# GOT2 (Aspartate aminotransferase) in Canis lupus

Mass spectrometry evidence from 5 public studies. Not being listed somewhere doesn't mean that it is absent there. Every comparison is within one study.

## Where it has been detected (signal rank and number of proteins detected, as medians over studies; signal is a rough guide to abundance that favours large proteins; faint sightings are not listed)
mammary tumor; no. 100 of 2000 (1 study)
endothelial colony-forming cells; no. 550 of 7200 (1 study)
MDCK cells (Canis lupus familiaris with Influenza A virus); no. 310 of 1300 (1 study)
SI-6 cells (Canis lupus familiaris with Influenza A virus); no. 340 of 1300 (1 study)

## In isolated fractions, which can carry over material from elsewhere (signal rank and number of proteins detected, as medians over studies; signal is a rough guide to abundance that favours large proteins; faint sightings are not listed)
cecum, mucus; no. 290 of 2700 (1 study)
proximal colon, mucus; no. 400 of 3200 (1 study)
duodenum, mucus; no. 420 of 3300 (1 study)
jejunum, mucus; no. 450 of 3500 (1 study)
distal colon, mucus; no. 460 of 3600 (1 study)
ileum, mucus; no. 470 of 3100 (1 study)

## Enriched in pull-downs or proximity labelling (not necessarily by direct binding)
claudin 18.2 pull-down vs GFP alone, in anti-GFP pull-downs from MDCK-C7 cells expressing tagged human claudins or GFP: 2.1x (n=4)